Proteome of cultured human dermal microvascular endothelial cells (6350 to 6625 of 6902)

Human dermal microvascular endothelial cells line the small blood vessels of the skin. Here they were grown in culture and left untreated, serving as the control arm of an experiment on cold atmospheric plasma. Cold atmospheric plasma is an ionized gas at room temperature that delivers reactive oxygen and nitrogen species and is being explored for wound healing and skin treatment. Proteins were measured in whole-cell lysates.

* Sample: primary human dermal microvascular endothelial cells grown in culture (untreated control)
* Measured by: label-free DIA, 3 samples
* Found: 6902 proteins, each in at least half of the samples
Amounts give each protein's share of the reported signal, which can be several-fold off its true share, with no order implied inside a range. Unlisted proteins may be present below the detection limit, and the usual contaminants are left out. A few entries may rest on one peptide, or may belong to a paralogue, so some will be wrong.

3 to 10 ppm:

| gene | accession | protein name |
| --- | --- | --- |
| AGAP1 | Q9UPQ3 | Arf-GAP with GTPase, ANK repeat and PH domain-containing protein 1 |
| AGGF1 | Q8N302 | Angiogenic factor with G patch and FHA domains 1 |
| AKT3 | Q9Y243 | RAC-gamma serine/threonine-protein kinase |
| ALKBH1 | Q13686 | Nucleic acid dioxygenase ALKBH1 |
| ANKRD16 | Q6P6B7 | Ankyrin repeat domain-containing protein 16 |
| AP4E1 | Q9UPM8 | AP-4 complex subunit epsilon-1 |
| APPL2 | Q8NEU8 | DCC-interacting protein 13-beta |
| ARFGEF3 | Q5TH69 | Brefeldin A-inhibited guanine nucleotide-exchange protein 3 |
| ARHGAP10 | A1A4S6 | Rho GTPase-activating protein 10 |
| ARHGAP31 | Q2M1Z3 | Rho GTPase-activating protein 31 |
| ARHGEF35 | A5YM69 | Rho guanine nucleotide exchange factor 35 |
| ARL6 | Q9H0F7 | ADP-ribosylation factor-like protein 6 |
| ARLN | Q8WVX3 | Sarcoplasmic/endoplasmic reticulum calcium ATPase regulator ARLN |
| ARMH3 | Q5T2E6 | Armadillo-like helical domain-containing protein 3 |
| ARNT | P27540 | Aryl hydrocarbon receptor nuclear translocator |
| ARVCF | O00192 | Splicing regulator ARVCF |
| ASF1B | Q9NVP2 | Histone chaperone ASF1B |
| ASPHD2 | Q6ICH7 | Aspartate beta-hydroxylase domain-containing protein 2 |
| ASXL1 | Q8IXJ9 | Polycomb group protein ASXL1 |
| ASXL2 | Q76L83 | Putative Polycomb group protein ASXL2 |
| ATF1 | P18846 | Cyclic AMP-dependent transcription factor ATF-1 |
| AZI2 | Q9H6S1 | 5-azacytidine-induced protein 2 |
| B3GALNT1 | O75752 | UDP-GalNAc:beta-1,3-N-acetylgalactosaminyltransferase 1 |
| B3GALT6 | Q96L58 | Beta-1,3-galactosyltransferase 6 |
| B4GAT1 | O43505 | Beta-1,4-glucuronyltransferase 1 |
| BDP1 | A6H8Y1 | Transcription factor TFIIIB component B'' homolog |
| BLOC1S2 | Q6QNY1 | Biogenesis of lysosome-related organelles complex 1 subunit 2 |
| BMPR1A | P36894 | Bone morphogenetic protein receptor type-1A |
| BRWD1 | Q9NSI6 | Bromodomain and WD repeat-containing protein 1 |
| C6orf47 | O95873 | Uncharacterized protein C6orf47 |
| C6orf89 | Q6UWU4 | Bombesin receptor-activated protein C6orf89 |
| CA2 | P00918 | Carbonic anhydrase 2 |
| CACUL1 | Q86Y37 | CDK2-associated and cullin domain-containing protein 1 |
| CASKIN2 | Q8WXE0 | Caskin-2 |
| CASP6 | P55212 | Caspase-6 |
| CCDC61 | Q9Y6R9 | Centrosomal protein CCDC61 |
| CCNL2 | Q96S94 | Cyclin-L2 |
| CDCA7L | Q96GN5 | Cell division cycle-associated 7-like protein |
| CDK13 | Q14004 | Cyclin-dependent kinase 13 |
| CDKN3 | Q16667 | Cyclin-dependent kinase inhibitor 3 |
| CEACAM20 | Q6UY09 | Cell adhesion molecule CEACAM20 |
| CHST7 | Q9NS84 | Carbohydrate sulfotransferase 7 |
| CHSY1 | Q86X52 | Chondroitin sulfate synthase 1 |
| CISD1 | Q9NZ45 | CDGSH iron-sulfur domain-containing protein 1 |
| CMTR2 | Q8IYT2 | Cap-specific mRNA (nucleoside-2'-O-)-methyltransferase 2 |
| CNOT11 | Q9UKZ1 | CCR4-NOT transcription complex subunit 11 |
| CNST | Q6PJW8 | Consortin |
| COMTD1 | Q86VU5 | Catechol O-methyltransferase domain-containing protein 1 |
| CPA4 | Q9UI42 | Carboxypeptidase A4 |
| CXCL14 | O95715 | C-X-C motif chemokine 14 |
| CXXC1 | Q9P0U4 | CXXC-type zinc finger protein 1 |
| CYB561D2 | O14569 | Transmembrane reductase CYB561D2 |
| DBNDD1 | Q9H9R9 | Dysbindin domain-containing protein 1 |
| DCAF5 | Q96JK2 | DDB1- and CUL4-associated factor 5 |
| DCLRE1B | Q9H816 | 5' exonuclease Apollo |
| DCP2 | Q8IU60 | m7GpppN-mRNA hydrolase |
| DHTKD1 | Q96HY7 | 2-oxoadipate dehydrogenase complex component E1 |
| DIPK2A | Q8NDZ4 | Divergent protein kinase domain 2A |
| DOLK | Q9UPQ8 | Dolichol kinase |
| DPP8 | Q6V1X1 | Dipeptidyl peptidase 8 |
| DUSP11 | O75319 | RNA/RNP complex-1-interacting phosphatase |
| E2F4 | Q16254 | Transcription factor E2F4 |
| EDEM2 | Q9BV94 | ER degradation-enhancing alpha-mannosidase-like protein 2 |
| EIF2AK1 | Q9BQI3 | Eukaryotic translation initiation factor 2-alpha kinase 1 |
| EIF2AK3 | Q9NZJ5 | Eukaryotic translation initiation factor 2-alpha kinase 3 |
| ELF2 | Q15723 | ETS-related transcription factor Elf-2 |
| EPB41L5 | Q9HCM4 | Band 4.1-like protein 5 |
| EPC2 | Q52LR7 | Enhancer of polycomb homolog 2 |
| ESRRA | P11474 | Steroid hormone receptor ERR1 |
| EXO1 | Q9UQ84 | Exonuclease 1 |
| EXOG | Q9Y2C4 | Nuclease EXOG, mitochondrial |
| FAAP24 | Q9BTP7 | Fanconi anemia core complex-associated protein 24 |
| FADD | Q13158 | FAS-associated death domain protein |
| FAM135A | Q9P2D6 | Protein FAM135A |
| FBXL20 | Q96IG2 | F-box/LRR-repeat protein 20 |
| FCGRT | P55899 | IgG receptor FcRn large subunit p51 |
| FER | P16591 | Tyrosine-protein kinase Fer |
| FHIP1B | Q8N612 | FHF complex subunit HOOK-interacting protein 1B |
| FIGN | Q5HY92 | Fidgetin |
| FIRRM | Q9NSG2 | FIGNL1-interacting regulator of recombination and mitosis |
| FNIP1 | Q8TF40 | Folliculin-interacting protein 1 |
| FUOM | A2VDF0 | Fucose mutarotase |
| GDPD1 | Q8N9F7 | Lysophospholipase D GDPD1 |
| GEMIN2 | O14893 | Gem-associated protein 2 |
| GFOD2 | Q3B7J2 | Glucose-fructose oxidoreductase domain-containing protein 2 |
| GMEB1 | Q9Y692 | Glucocorticoid modulatory element-binding protein 1 |
| GNG11 | P61952 | Guanine nucleotide-binding protein G(I)/G(S)/G(O) subunit gamma-11 |
| GORAB | Q5T7V8 | RAB6-interacting golgin |
| GORASP1 | Q9BQQ3 | Golgi reassembly-stacking protein 1 |
| GOT1L1 | Q8NHS2 | Putative aspartate aminotransferase, cytoplasmic 2 |
| GPCPD1 | Q9NPB8 | Glycerophosphocholine phosphodiesterase GPCPD1 |
| GPR180 | Q86V85 | Integral membrane protein GPR180 |
| GPRASP2 | Q96D09 | G-protein coupled receptor-associated sorting protein 2 |
| GPS2 | Q13227 | G protein pathway suppressor 2 |
| GSTM4 | Q03013 | Glutathione S-transferase Mu 4 |
| GTF3C6 | Q969F1 | General transcription factor 3C polypeptide 6 |
| GTPBP6 | O43824 | Putative GTP-binding protein 6 |
| HEATR6 | Q6AI08 | HEAT repeat-containing protein 6 |
| HMGA2 | P52926 | High mobility group protein HMGI-C |
| HMGXB3 | Q12766 | HMG domain-containing protein 3 |
| IFI30 | P13284 | Gamma-interferon-inducible lysosomal thiol reductase |
| IFIH1 | Q9BYX4 | Interferon-induced helicase C domain-containing protein 1 |
| IFNGR1 | P15260 | Interferon gamma receptor 1 |
| IFRD1 | O00458 | Interferon-related developmental regulator 1 |
| ITFG2 | Q969R8 | KICSTOR complex protein ITFG2 |
| KIF7 | Q2M1P5 | Kinesin-like protein KIF7 |
| KIFC3 | Q9BVG8 | Kinesin-like protein KIFC3 |
| KPNA5 | O15131 | Importin subunit alpha-6 |
| KXD1 | Q9BQD3 | KxDL motif-containing protein 1 |
| LARP1B | Q659C4 | La-related protein 1B |
| LARP6 | Q9BRS8 | La-related protein 6 |
| LIPT1 | Q9Y234 | Lipoyl amidotransferase LIPT1, mitochondrial |
| LMBRD2 | Q68DH5 | G-protein coupled receptor-associated protein LMBRD2 |
| LRRC28 | Q86X40 | Leucine-rich repeat-containing protein 28 |
| LTO1 | Q8WV07 | Protein LTO1 homolog |
| LURAP1 | Q96LR2 | Leucine rich adaptor protein 1 |
| MAN2A2 | P49641 | Alpha-mannosidase 2x |
| MAPK1IP1L | Q8NDC0 | MAPK-interacting and spindle-stabilizing protein-like |
| MARF1 | Q9Y4F3 | Meiosis regulator and mRNA stability factor 1 |
| MAZ | P56270 | Myc-associated zinc finger protein |
| MED6 | O75586 | Mediator of RNA polymerase II transcription subunit 6 |
| METTL14 | Q9HCE5 | N(6)-adenosine-methyltransferase non-catalytic subunit METTL14 |
| MICA | Q29983 | MHC class I polypeptide-related sequence A |
| MID1IP1 | Q9NPA3 | Mid1-interacting protein 1 |
| MIEF1 | Q9NQG6 | Mitochondrial dynamics protein MIEF1 |
| MLLT11 | Q13015 | Protein AF1q |
| MLST8 | Q9BVC4 | Target of rapamycin complex subunit LST8 |
| MNT | Q99583 | Max-binding protein MNT |
| MRPS21 | P82921 | Small ribosomal subunit protein bS21m |
| MSL3 | Q8N5Y2 | MSL complex subunit 3 |
| MTFMT | Q96DP5 | Methionyl-tRNA formyltransferase, mitochondrial |
| MTFR2 | Q6P444 | Mitochondrial fission regulator 2 |
| MTMR3 | Q13615 | Phosphatidylinositol-3,5-bisphosphate 3-phosphatase MTMR3 |
| MTMR9 | Q96QG7 | Myotubularin-related protein 9 |
| MUS81 | Q96NY9 | Structure-specific endonuclease subunit MUS81 |
| MYO9A | B2RTY4 | Unconventional myosin-IXa |
| NARF | Q9UHQ1 | Nuclear prelamin A recognition factor |
| NAV2 | Q8IVL1 | Neuron navigator 2 |
| NEIL2 | Q969S2 | Endonuclease 8-like 2 |
| NEK4 | P51957 | Serine/threonine-protein kinase Nek4 |
| NFATC3 | Q12968 | Nuclear factor of activated T-cells, cytoplasmic 3 |
| NKX2-5 | P52952 | Homeobox protein Nkx-2.5 |
| NPHP3 | Q7Z494 | Nephrocystin-3 |
| NR2C1 | P13056 | Nuclear receptor subfamily 2 group C member 1 |
| NSD3 | Q9BZ95 | Histone-lysine N-methyltransferase NSD3 |
| NTAQ1 | Q96HA8 | Protein N-terminal glutamine amidohydrolase |
| NUS1 | Q96E22 | Dehydrodolichyl diphosphate synthase complex subunit NUS1 |
| ODF2 | Q5BJF6 | Outer dense fiber protein 2 |
| OPLAH | O14841 | 5-oxoprolinase |
| OSBP2 | Q969R2 | Oxysterol-binding protein 2 |
| P4HTM | Q9NXG6 | Transmembrane prolyl 4-hydroxylase |
| PAN3 | Q58A45 | PAN2-PAN3 deadenylation complex subunit PAN3 |
| PATJ | Q8NI35 | InaD-like protein |
| PCDH11Y | Q9BZA8 | Protocadherin-11 Y-linked |
| PCMTD2 | Q9NV79 | Protein-L-isoaspartate O-methyltransferase domain-containing protein 2 |
| PCNX3 | Q9H6A9 | Pecanex-like protein 3 |
| PDCD7 | Q8N8D1 | Programmed cell death protein 7 |
| PDK2 | Q15119 | [Pyruvate dehydrogenase (acetyl-transferring)] kinase isozyme 2, mitochondrial |
| PDSS1 | Q5T2R2 | All trans-polyprenyl-diphosphate synthase PDSS1 |
| PECR | Q9BY49 | Peroxisomal trans-2-enoyl-CoA reductase |
| PET117 | Q6UWS5 | Protein PET117 homolog, mitochondrial |
| PHKA2 | P46019 | Phosphorylase b kinase regulatory subunit alpha, liver isoform |
| PIAS1 | O75925 | E3 SUMO-protein ligase PIAS1 |
| PIK3CB | P42338 | Phosphatidylinositol 4,5-bisphosphate 3-kinase catalytic subunit beta isoform |
| PKN3 | Q6P5Z2 | Serine/threonine-protein kinase N3 |
| PLA2G4A | P47712 | Cytosolic phospholipase A2 |
| PLCD1 | P51178 | 1-phosphatidylinositol 4,5-bisphosphate phosphodiesterase delta-1 |
| PLEKHH3 | Q7Z736 | Pleckstrin homology domain-containing family H member 3 |
| PLXNA4 | Q9HCM2 | Plexin-A4 |
| PPP1R37 | O75864 | Protein phosphatase 1 regulatory subunit 37 |
| PPP2CB | P62714 | Serine/threonine-protein phosphatase 2A catalytic subunit beta isoform |
| PPTC7 | Q8NI37 | Protein phosphatase PTC7 homolog |
| PRKAB2 | O43741 | 5'-AMP-activated protein kinase subunit beta-2 |
| PRUNE1 | Q86TP1 | Exopolyphosphatase PRUNE1 |
| PSMG4 | Q5JS54 | Proteasome assembly chaperone 4 |
| RAB2B | Q8WUD1 | Ras-related protein Rab-2B |
| RABL2B | Q9UNT1 | Rab-like protein 2B |
| RAD51 | Q06609 | DNA repair protein RAD51 homolog 1 |
| RAD51B | O15315 | DNA repair protein RAD51 homolog 2 |
| RASSF2 | P50749 | Ras association domain-containing protein 2 |
| RBM45 | Q8IUH3 | RNA-binding protein 45 |
| RBM4B | Q9BQ04 | RNA-binding protein 4B |
| RGP1 | Q92546 | RAB6A-GEF complex partner protein 2 |
| RGS20 | O76081 | Regulator of G-protein signaling 20 |
| RILP | Q96NA2 | Rab-interacting lysosomal protein |
| RILPL1 | Q5EBL4 | RILP-like protein 1 |
| RNF11 | Q9Y3C5 | RING finger protein 11 |
| RPAP2 | Q8IXW5 | Putative RNA polymerase II subunit B1 CTD phosphatase RPAP2 |
| RPS6KA6 | Q9UK32 | Ribosomal protein S6 kinase alpha-6 |
| RSBN1 | Q5VWQ0 | Lysine-specific demethylase 9 |
| RUSC2 | Q8N2Y8 | AP-4 complex accessory subunit RUSC2 |
| SARM1 | Q6SZW1 | NAD(+) hydrolase SARM1 |
| SASS6 | Q6UVJ0 | Spindle assembly abnormal protein 6 homolog |
| SBF2 | Q86WG5 | Myotubularin-related protein 13 |
| SCNM1 | Q9BWG6 | Sodium channel modifier 1 |
| SDC1 | P18827 | Syndecan-1 |
| SEMA3C | Q99985 | Semaphorin-3C |
| SENP6 | Q9GZR1 | Sentrin-specific protease 6 |
| SEPTIN5 | Q99719 | Septin-5 |
| SETD9 | Q8NE22 | SET domain-containing protein 9 |
| SETMAR | Q53H47 | Histone-lysine N-methyltransferase SETMAR |
| SFR1 | Q86XK3 | Swi5-dependent recombination DNA repair protein 1 homolog |
| SGK3 | Q96BR1 | Serine/threonine-protein kinase Sgk3 |
| SH3BP5L | Q7L8J4 | SH3 domain-binding protein 5-like |
| SH3D19 | Q5HYK7 | SH3 domain-containing protein 19 |
| SIKE1 | Q9BRV8 | Suppressor of IKBKE 1 |
| SIRT3 | Q9NTG7 | NAD-dependent protein deacetylase sirtuin-3, mitochondrial |
| SIRT7 | Q9NRC8 | NAD-dependent protein deacetylase sirtuin-7 |
| SLC25A44 | Q96H78 | Solute carrier family 25 member 44 |
| SLC35F6 | Q8N357 | Solute carrier family 35 member F6 |
| SLC39A6 | Q13433 | Zinc transporter ZIP6 |
| SLC41A3 | Q96GZ6 | Solute carrier family 41 member 3 |
| SLC66A2 | Q8N2U9 | Solute carrier family 66 member 2 |
| SLC6A8 | P48029 | Sodium- and chloride-dependent creatine transporter 1 |
| SLITRK4 | Q8IW52 | SLIT and NTRK-like protein 4 |
| SLU7 | O95391 | Pre-mRNA-splicing factor SLU7 |
| SMOX | Q9NWM0 | Spermine oxidase |
| SMUG1 | Q53HV7 | Single-strand selective monofunctional uracil DNA glycosylase |
| SMYD4 | Q8IYR2 | Protein-lysine N-methyltransferase SMYD4 |
| SNAPC2 | Q13487 | snRNA-activating protein complex subunit 2 |
| SNX14 | Q9Y5W7 | Sorting nexin-14 |
| SNX16 | P57768 | Sorting nexin-16 |
| SNX19 | Q92543 | Sorting nexin-19 |
| SPHK1 | Q9NYA1 | Sphingosine kinase 1 |
| STARD3 | Q14849 | StAR-related lipid transfer protein 3 |
| STK38L | Q9Y2H1 | Serine/threonine-protein kinase 38-like |
| SUMF1 | Q8NBK3 | Formylglycine-generating enzyme |
| SYTL4 | Q96C24 | Synaptotagmin-like protein 4 |
| TACO1 | Q9BSH4 | Translational activator of cytochrome c oxidase 1 |
| TAF10 | Q12962 | Transcription initiation factor TFIID subunit 10 |
| TAF1L | Q8IZX4 | Transcription initiation factor TFIID subunit 1-like |
| TAF3 | Q5VWG9 | Transcription initiation factor TFIID subunit 3 |
| TATDN3 | Q17R31 | Deoxyribonuclease TATDN3 |
| TBP | P20226 | TATA-box-binding protein |
| TCF12 | Q99081 | Transcription factor 12 |
| TCF19 | Q9Y242 | Transcription factor 19 |
| TCTN3 | Q6NUS6 | Tectonic-3 |
| TEAD3 | Q99594 | Transcriptional enhancer factor TEF-5 |
| THTPA | Q9BU02 | Thiamine-triphosphatase |
| TINAGL1 | Q9GZM7 | Tubulointerstitial nephritis antigen-like |
| TLK1 | Q9UKI8 | Serine/threonine-protein kinase tousled-like 1 |
| TMA16 | Q96EY4 | Translation machinery-associated protein 16 |
| TMEM120A | Q9BXJ8 | Transmembrane protein 120A |
| TMEM131 | Q92545 | Transmembrane protein 131 |
| TMEM222 | Q9H0R3 | Transmembrane protein 222 |
| TMEM50A | O95807 | Transmembrane protein 50A |
| TMEM69 | Q5SWH9 | Transmembrane protein 69 |
| TMPPE | Q6ZT21 | Transmembrane protein with metallophosphoesterase domain |
| TMUB2 | Q71RG4 | Transmembrane and ubiquitin-like domain-containing protein 2 |
| TNFAIP8 | O95379 | Tumor necrosis factor alpha-induced protein 8 |
| TRIM13 | O60858 | E3 ubiquitin-protein ligase TRIM13 |
| TTC21B | Q7Z4L5 | Tetratricopeptide repeat protein 21B |
| TTC39B | Q5VTQ0 | Tetratricopeptide repeat protein 39B |
| TTC7A | Q9ULT0 | Tetratricopeptide repeat protein 7A |
| TUBAL3 | A6NHL2 | Tubulin alpha chain-like 3 |
| TUBGCP6 | Q96RT7 | Gamma-tubulin complex component 6 |
| UBXN2A | P68543 | UBX domain-containing protein 2A |
| UHRF2 | Q96PU4 | E3 ubiquitin-protein ligase UHRF2 |
| UNK | Q9C0B0 | RING finger protein unkempt homolog |
| UPRT | Q96BW1 | Uracil phosphoribosyltransferase homolog |
| USP16 | Q9Y5T5 | Ubiquitin carboxyl-terminal hydrolase 16 |
| USP40 | Q9NVE5 | Ubiquitin carboxyl-terminal hydrolase 40 |
| VMA12 | Q8N511 | Vacuolar ATPase assembly protein VMA12 |
| VPS13A | Q96RL7 | Intermembrane lipid transfer protein VPS13A |
| WDFY2 | Q96P53 | WD repeat and FYVE domain-containing protein 2 |
| ZBTB40 | Q9NUA8 | Zinc finger and BTB domain-containing protein 40 |
| ZCCHC10 | Q8TBK6 | Zinc finger CCHC domain-containing protein 10 |
| ZCCHC2 | Q9C0B9 | Zinc finger CCHC domain-containing protein 2 |
| ZFAND2B | Q8WV99 | AN1-type zinc finger protein 2B |
| ZFAND5 | O76080 | AN1-type zinc finger protein 5 |
| ZFP91 | Q96JP5 | E3 ubiquitin-protein ligase ZFP91 |
| ZNF22 | P17026 | Zinc finger protein 22 |
| ZNF318 | Q5VUA4 | Zinc finger protein 318 |
| ZNF592 | Q92610 | Zinc finger protein 592 |
| ZNF696 | Q9H7X3 | Zinc finger protein 696 |
| ZNF749 | O43361 | Zinc finger protein 749 |